== NCU05075, Mitochondrial tricarboxylate transporter, Neurospora crassa [Q7RWK9] ==

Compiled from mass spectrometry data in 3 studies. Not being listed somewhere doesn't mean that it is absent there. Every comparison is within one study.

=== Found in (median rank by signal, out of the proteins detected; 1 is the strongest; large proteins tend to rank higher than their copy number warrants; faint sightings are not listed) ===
- mycelium: rank 1400 of 3600 (1 study)
- conidia: rank 1400 of 3600 (1 study)
- cultured cells: rank 1500 of 3200 (2 studies, 1200 to 1700)